# BT_2071 – Isocitrate dehydrogenase, Bacteroides thetaiotaomicron [Q8A615]

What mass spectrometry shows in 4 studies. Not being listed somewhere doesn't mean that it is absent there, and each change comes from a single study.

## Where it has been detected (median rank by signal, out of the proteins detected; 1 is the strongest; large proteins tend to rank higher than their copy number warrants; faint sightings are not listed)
- cultured cells (Bacteroides thetaiotaomicron with Agathobacter rectalis); #300 of 2000 (1 study)
- cultured cells; #460 of 1900 (4 studies, 320 to 720)

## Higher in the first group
- Bacteroides thetaiotaomicron VPI-5482 cultures in minimal medium; egg-white protein vs glucose as sole carbon source: 1.8-fold (n=3)
- Bacteroides thetaiotaomicron VPI-5482 cultures in minimal medium; mucin vs glucose as sole carbon source: 1.8-fold (n=3)
- Bacteroides thetaiotaomicron VPI-5482 cultures in minimal medium; soy protein vs glucose as sole carbon source: 1.6-fold (n=3)
- whole cells of Bacteroides thetaiotaomicron VPI-5482; BT1221 (G6PDH) deletion vs wild type: 2.7-fold (n=6)
- whole cells of Bacteroides thetaiotaomicron VPI-5482; rokA (glucokinase) deletion vs wild type: 2.7-fold (n=5)
- whole cells of Bacteroides thetaiotaomicron VPI-5482; rokA deletion in ppGpp0 background vs ppGpp0 alone: 2.4-fold (n=6)

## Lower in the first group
- whole cells of Bacteroides thetaiotaomicron VPI-5482; ppGpp0 in rokA deletion vs rokA deletion alone: 2.2-fold (n=5)